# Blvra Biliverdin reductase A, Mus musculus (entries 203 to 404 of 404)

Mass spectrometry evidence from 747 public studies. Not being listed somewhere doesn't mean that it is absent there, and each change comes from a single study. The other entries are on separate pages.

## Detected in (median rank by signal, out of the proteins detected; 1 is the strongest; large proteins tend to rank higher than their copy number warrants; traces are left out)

bone marrow monocytes  no. 1300 of 4100 (1 study)
lung tumor-derived cells  no. 890 of 1800 (1 study)
pancreatic ductal adenocarcinoma xenograft (Homo sapiens with Mus musculus)  no. 1100 of 2800 (1 study)
dorsal root ganglion  no. 1900 of 7900 (3 studies, 1700 to 3000)
MII oocytes  no. 1500 of 5200 (2 studies, 1200 to 1800)
late 1-cell embryo  no. 1600 of 5200 (2 studies, 1300 to 1800)
C2C12 myotubes  no. 1300 of 3800 (3 studies, 860 to 3500)
preMegE bone marrow progenitors  no. 1400 of 4200 (1 study)
hippocampus  no. 1500 of 4500 (37 studies, middle half 1100 to 1600)
MH22a cells  no. 1700 of 6300 (1 study)
nucleus accumbens  no. 940 of 1900 (3 studies, 740 to 1100)
fibroblasts  no. 1700 of 6400 (2 studies, 1600 to 1900)
monocytic MDSCs  no. 960 of 1900 (1 study)
rod photoreceptors  no. 730 of 1100 (1 study)
LM3 cells  no. 1700 of 5800 (1 study)
middle cerebral artery  no. 750 of 1100 (1 study)
GT1-7 cells  no. 1400 of 3700 (1 study)
mIMCD-3 cells  no. 1700 of 5100 (2 studies, 1400 to 1900)
preCFU-E bone marrow progenitors  no. 1600 of 4400 (1 study)
forebrain excitatory neurons  no. 1600 of 4700 (1 study)
back skin  no. 1400 of 3600 (1 study)
EpH4 cells  no. 1000 of 1800 (1 study)
intestinal organoids  no. 1600 of 4600 (3 studies, 1300 to 1700)
mesangial cells  no. 1400 of 3500 (1 study)
dentate gyrus granule cell layer  no. 1500 of 3700 (1 study)
C2C12 myoblasts  no. 990 of 1700 (1 study)
mammary tumor cells  no. 1300 of 2800 (2 studies, 1200 to 1300)
spinal cord neural stem cells  no. 1800 of 5400 (1 study)
intestinal crypts  no. 1500 of 4100 (1 study)
cardiac outflow tract  no. 1900 of 6200 (1 study)
heart infarct border zone  no. 1300 of 2900 (1 study)
cochlea  no. 880 of 1300 (1 study)
blood plasma  no. 930 of 1400 (3 studies, 590 to 940)
intestine  no. 1900 of 6000 (4 studies, 1800 to 2500)
skin  no. 1300 of 2600 (4 studies, 810 to 1600)
circle of Willis  no. 1600 of 4000 (1 study)
colon crypt stem cells  no. 1000 of 1600 (1 study)
aortic root  no. 1200 of 2400 (1 study)
frontal cortex  no. 1700 of 4200 (3 studies, 790 to 1800)
colon epithelial cells  no. 1900 of 5800 (4 studies, 1100 to 2500)
spinal cord stem cell cultures  no. 1800 of 4900 (1 study)
primary hepatocytes  no. 1800 of 4900 (2 studies, 1200 to 2400)
small intestine epithelium  no. 1700 of 4200 (2 studies, 1300 to 2100)
prostate  no. 1400 of 3100 (2 studies, 1400 to 1500)
forepaw  no. 1500 of 3500 (1 study)
urine  no. 1200 of 2000 (1 study)
olfactory bulb  no. 1600 of 3600 (3 studies, 720 to 1900)
MIN6 cells  no. 2000 of 5600 (2 studies, 1500 to 2500)
RIL-175 cells  no. 1100 of 1900 (1 study)
colonic mucus  no. 1000 of 1500 (1 study)
cortical cultures (Mus musculus with Human alphaherpesvirus 1)  no. 1700 of 4100 (1 study)
cortical cultures  no. 1700 of 4200 (1 study)
muscle-tendon junction  no. 1600 of 3400 (1 study)
bone marrow pro/pre-B cells  no. 1700 of 4200 (1 study)
colon absorptive progenitor cells  no. 1100 of 1600 (1 study)
cerebrospinal fluid  no. 1200 of 1800 (1 study)
full-grown oocytes  no. 1700 of 3800 (2 studies, 1200 to 2200)
granulosa cells  no. 1600 of 3200 (1 study)
renal proximal tubule cells  no. 1200 of 2000 (1 study)
Hepa 1-6 cells  no. 2200 of 6100 (2 studies, 1800 to 2500)
ML-1 cells  no. 2300 of 7000 (1 study)
saliva  no. 1500 of 2700 (1 study)
cortical GFP-negative cells  no. 1800 of 3900 (2 studies, 1300 to 2200)
oocytes  no. 1700 of 3700 (3 studies, 1400 to 2100)
primary myoblasts  no. 2000 of 5000 (2 studies, 1200 to 2800)
cortical astrocytes  no. 2300 of 6500 (1 study)
brain endothelial cells  no. 1900 of 4300 (5 studies, 1200 to 2000)
blastocyst  no. 2000 of 4400 (3 studies, 630 to 2300)
induced regulatory T cells  no. 1900 of 3800 (1 study)
intestinal epithelial cells  no. 2600 of 7300 (1 study)
NCU10K cells  no. 1800 of 3600 (1 study)
cortical thymic epithelial cells  no. 1700 of 2900 (1 study)
medial prefrontal cortex  no. 1600 of 2400 (1 study)
hippocampal CA pyramidal cell layer  no. 1900 of 3800 (1 study)
oocytes and preimplantation embryos  no. 1600 of 2600 (1 study)
lymph node fibroblastic reticular cells  no. 1700 of 2800 (1 study)
embryo head  no. 2800 of 7400 (1 study)
Purkinje cells  no. 1700 of 2600 (1 study)
calvarial osteoblasts  no. 2300 of 4800 (1 study)
Neuro-2a cells  no. 2800 of 7200 (2 studies, 840 to 4700)
hepatocytes  no. 2100 of 3900 (5 studies, 770 to 4200)
spermatogonia  no. 3000 of 7300 (1 study)
hippocampal neurons  no. 3000 of 7300 (2 studies, 1900 to 4100)
Hoxb8-FL cells  no. 1800 of 2600 (1 study)
E0771 cells  no. 2800 of 6000 (1 study)
primary neurons  no. 3400 of 9200 (1 study)
spermatocytes  no. 3000 of 7000 (1 study)
neocortex  no. 2600 of 5100 (1 study)
hippocampal graft (Homo sapiens with Mus musculus)  no. 3200 of 7600 (1 study)
Y1 cells  no. 2100 of 3400 (1 study)
anterior presomitic mesoderm  no. 3200 of 7500 (1 study)
hepatoma cells  no. 3500 of 8600 (1 study)
NSC-34 cells  no. 3000 of 6300 (1 study)
gastruloids  no. 2700 of 5000 (1 study)
embryonic cerebral cortex  no. 3100 of 6200 (2 studies, 3000 to 3200)
cortical neurons (Mus musculus with West Nile virus)  no. 2800 of 4800 (1 study)
cortical neurons  no. 3100 of 6000 (5 studies, 1900 to 4200)
somites  no. 3500 of 7500 (1 study)
posterior presomitic mesoderm  no. 3500 of 7400 (1 study)
neural stem cells  no. 3300 of 6500 (2 studies, 2400 to 4300)
cortico-hippocampal neurons  no. 2500 of 3800 (1 study)
embryonic stem cells  no. 3100 of 5300 (15 studies, middle half 2800 to 4000)
round spermatids  no. 3300 of 6100 (2 studies, 3200 to 3500)
mammary xenograft tumor (Homo sapiens with Mus musculus)  no. 3900 of 8100 (1 study)
pluripotent stem cells  no. 3600 of 7000 (1 study)
colon epithelium (Mus musculus with Citrobacter rodentium)  no. 4300 of 6300 (1 study)

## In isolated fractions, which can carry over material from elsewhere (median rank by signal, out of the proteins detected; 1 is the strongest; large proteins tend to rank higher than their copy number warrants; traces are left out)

retina photoreceptor segments, photoreceptor segments  no. 180 of 3000 (1 study)
bone marrow-derived macrophages, culture medium  no. 140 of 1200 (1 study)
gonadal white adipocytes, culture medium  no. 350 of 6900 (1 study)
retina outer nuclear layer, outer nuclear layer  no. 260 of 3200 (1 study)
bone marrow, cytoplasm  no. 430 of 7300 (1 study)
RAW264.7 cells, culture medium  no. 180 of 680 (1 study)
bone marrow neutrophils, neutrophil extracellular traps  no. 520 of 4600 (1 study)
kidney, nuclear extract  no. 680 of 7200 (1 study)
brain microvessels, microvascular fragments  no. 810 of 9100 (1 study)
MH-S cells, extracellular vesicles  no. 570 of 4300 (1 study)
embryonic fibroblasts, cytoplasm  no. 450 of 2000 (1 study)
bone marrow neutrophils, neutrophil extracellular traps (Mus musculus with SFTS virus)  no. 680 of 4200 (1 study)
cancer-associated fibroblasts, culture medium  no. 620 of 3400 (1 study)
gastrocnemius muscle, soluble fraction  no. 720 of 4300 (1 study)
iKras PDAC cells, OOPS organic phase  no. 600 of 2800 (1 study)
cerebral cortex, cytosol  no. 1100 of 8200 (1 study)
C2C12 cells, cytoplasm  no. 1000 of 6900 (1 study)
heart left ventricle, soluble fraction  no. 940 of 5500 (1 study)
liver, cytoplasm  no. 1000 of 6600 (1 study)
lung, nuclear extract  no. 1100 of 7400 (1 study)
mesothelial cells, cytosol  no. 880 of 4200 (1 study)
hippocampus, cytosol  no. 1200 of 7800 (1 study)
small intestinal epithelial cells, cytosol  no. 1000 of 4900 (1 study)
T-cell blasts, exosomes  no. 950 of 3500 (1 study)
heart, membranes  no. 1400 of 4900 (1 study)
striatum, synaptosomes  no. 1800 of 7800 (1 study)
cerebral cortex, synaptosomes  no. 1900 of 8100 (1 study)
liver, nuclear extract  no. 1800 of 6500 (1 study)
bone marrow, membranes  no. 2100 of 8500 (1 study)
cerebral cortex, synaptoneurosomes  no. 2500 of 8600 (1 study)

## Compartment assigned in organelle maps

cytoplasm  liver
cytosol  RAW264.7 cells

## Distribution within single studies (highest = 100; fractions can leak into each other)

lung 100, spleen 72, thymus 70, kidney 35
kidney 100, brain 52, liver 51
spleen 100, bone marrow 71, kidney 44, gonadal adipose tissue 40, down to skeletal muscle 13
sciatic nerve 100, dorsal spinal cord 86, paw skin 59, dorsal root ganglion 38
fractions of neural stem cells: cytosol 100, whole 55, nucleus 16
fractions of 4T1 cells: large extracellular vesicles 100, small extracellular vesicles 94, 2800 g pellet 56, blebbisomes 38, down to motile vesicles 26

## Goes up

secreted proteins in concentrated culture supernatant of mouse 9091 pancreatic cancer cells | trametinib plus nintedanib (3 days) vs untreated | 1.6x (n=3)
blastocysts from C57BL/6J female x PWK/PhJ male mice, cultured in vitro from 8-cell embryos vs full-grown oocytes of C57BL/6J female mice | blastocyst vs full-grown oocyte | 2.3x (n=2)
cytoplasmic fraction of bone marrow cells from INR leukemic mice co-cultured with bone marrow endothelial cells | Compound 27 Elovl1 inhibitor (5 days) vs vehicle | 1.7x (n=3)
brain of C57BL/6J mice | 4 weeks vs 1 week of age | 2x (n=9)
mouse embryonic fibroblasts and early iPSC colonies during reprogramming with Yamanaka factors | day 3 vs day 0 of reprogramming, wild-type | 1.7x (n=3)
mouse embryonic fibroblasts and early iPSC colonies during reprogramming with Yamanaka factors | day 3 vs day 0 of reprogramming, CYLD-deficient | 2.3x (n=3)
mouse E14Tg2a embryonic stem cells | serum/LIF steady state vs 2iL ground state | quantified only in SL steady state (n=3)
mouse E14Tg2a embryonic stem cells | 2iL to serum/LIF for 1 day vs 2iL | quantified only in SL day 1 (n=3)
heart tissue of mice | heterozygous Chchd10 mutant knock-in vs wild type | 1.3x (n=4)
kidney of C57BL/6J mice | 4 weeks vs 1 week of age | 1.6x (n=10)
whole lenses of postnatal day 1 C57BL/6J mice vs whole lenses of embryonic day 15.5 C57BL/6J mice | postnatal day 1 vs embryonic day 15.5, wild type | 1.5x (n=3)
whole lenses of postnatal day 30 C57BL/6J mice vs whole lenses of postnatal day 1 C57BL/6J mice | postnatal day 30 vs postnatal day 1, wild type | 1.3x (n=3)
mouse lung tumor-derived cells expressing Eml4-Alk variant 3 | lorlatinib vs DMSO | 1.9x (n=4)
primary hepatocytes isolated from liver of adult male C57BL/6NTac mice and 2D-cultured vs liver of adult male C57BL/6NTac mice | 24 h 2D culture of primary hepatocytes vs whole liver | 1.7x (n=8)
serum-free conditioned medium of mouse RAW264.7 macrophage cells | DMXAA (4 h) vs DMSO | 1.6x (n=3)
testis of 11-month-old male mice | human aromatase overexpression (AROM+) vs wild type | 1.9x (n=3)
visceral white adipose tissue of adult male C57BL/6 mice | high-fat diet vs control diet | 1.7x (n=6)

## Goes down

primary CD4+ T cells from mice transduced with an empty vector | CD3/CD28 activation for 48 h vs non-stimulated, empty vector | 1.7x (n=4)
EpCAM+ colonic epithelial cells sorted from distal colon of C57BL/6 mice | wild-type C. rodentium-attached cells (6 dpi) vs uninfected | 1.6x (n=3)
EpCAM+ colonic epithelial cells sorted from distal colon of C57BL/6 mice | CRM12 C. rodentium-attached cells (6 dpi) vs uninfected | 1.9x (n=3)
mouse embryonic fibroblasts and early iPSC colonies during reprogramming with Yamanaka factors | CYLD-deficient vs wild-type, day 3 of reprogramming | 2.1x (n=3)
mouse embryonic fibroblasts and early iPSC colonies during reprogramming with Yamanaka factors | CYLD-deficient vs wild-type, day 4 of reprogramming | 2.7x (n=3)
conditioned Opti-MEM medium (secretome) of doxycycline-induced Cas9 mouse embryonic fibroblasts | Dmxl1 and Dmxl2 double knockout vs control sgRNA | 2.2x (n=5)
gastrocnemius muscle of adult male mice | COX10 knockout vs wild type | 1.6x (n=3)
mouse embryonic stem cell-derived gastruloids | 48 h vs 0 h | 1.6x (n=3)
mouse embryonic stem cell-derived gastruloids | 72 h vs 0 h | 1.5x (n=3)
mouse embryonic stem cell-derived gastruloids | 96 h vs 0 h | 2.1x (n=3)
mouse embryonic stem cell-derived gastruloids | 120 h vs 0 h | 1.5x (n=3)
immortalized mouse macrophages with CRISPR MARCKS knockout | LPS (24 h) vs untreated, in MARCKS knockout cells | 1.6x (n=3)
intestinal epithelial cells isolated from the colon of mice | wild-type Citrobacter rodentium infection vs uninfected | 1.6x (n=2)
kidney of adult mice | unilateral ureteral obstruction vs sham operation | 1.5x (n=5)
mouse embryonic fibroblast (MEF) cells | osmotic stress (sucrose 450 mosm/L, 24 h) vs control medium, both mock transfected | 1.9x (n=5)
mouse embryonic fibroblast (MEF) cells | osmotic stress (sucrose 450 mosm/L, 24 h) vs control medium, both Bpgm knockdown | 1.6x (n=5)
allograft tumors of mouse melanoma cells grown in C57BL/6 mice | Ndufs4 knockout vs non-targeting control | 2.4x (n=4)
mouse NIH-3T3 fibroblasts | valinomycin vs vehicle | 2.5x (n=3)
oocytes isolated from mouse ovaries | postnatal day 5 vs day 2 | 1.6x (n=6)

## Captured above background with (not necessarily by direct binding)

anti-KLF5 and control IgG immunoprecipitations from mouse E14 embryonic stem cells | KLF5 antibody pull-down vs IgG control | quantified only in ESC KLF5 (n=3)
anti-HA lysosome immunoprecipitates from mouse Neuro-2a neuroblastoma cells | TMEM192-3xHA anti-HA LysoIP vs untagged background, cells expressing human APOE3 | 370x (n=3)

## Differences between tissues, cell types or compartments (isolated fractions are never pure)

extracellular vesicles from mouse 4T1 breast cancer cells | MoVes vs small EVs | 3.3x lower (n=3)
extracellular vesicles from mouse 4T1 breast cancer cells | MoVes vs large EVs | 4.5x lower (n=3)
Mus musculus | GFP-positive interneurons vs GFP-negative cells, both from sham mice | 1.5x lower (n=6)
Mus musculus | dentate gyrus granule cells vs CA pyramidal cells | 1.7x higher (n=2)
Mus musculus | dorsal spinal cord vs dorsal root ganglia | 2.3x higher (n=6)
Mus musculus | kidney vs brain | 1.4x higher (n=2)
Mus musculus | kidney vs brain | 1.9x higher (n=2)
Mus musculus nuclear extract | kidney vs liver, ZT4 | 4x higher (n=3)
Mus musculus nuclear extract | kidney vs liver, ZT7 | 3.8x higher (n=3)
Mus musculus nuclear extract | kidney vs liver, ZT10 | 3x higher (n=3)
Mus musculus | lung vs kidney | 2.4x higher (n=3)
Mus musculus nuclear extract | lung vs liver, ZT7 | 2.3x higher (n=3)
Mus musculus | mesangial cells vs endothelial cells | 1.6x lower (n=5)
mouse neural stem cells | nucleus vs whole cell input | 3.3x lower (n=4)
mouse neural stem cells | nucleus vs cytosol | 6x lower (n=4)
Mus musculus | sorted mast cells vs total peritoneal exudate cells | 2.1x higher (n=6)
Mus musculus | podocytes vs endothelial cells | 1.6x lower (n=5)
Mus musculus | outer nuclear layer vs photoreceptor segments, in control mice | 1.7x lower (n=6)
Mus musculus T-cell blasts | exosomes vs parental cell lysate | 1.6x higher (n=3)

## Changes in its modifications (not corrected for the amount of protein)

S229 phosphorylation (Q9CY64): quiescent primary lung fibroblasts from mice, grown to confluence in culture | 32 °C vs 37 °C, both in 350 mOsm/l medium | 2.6x lower (n=2)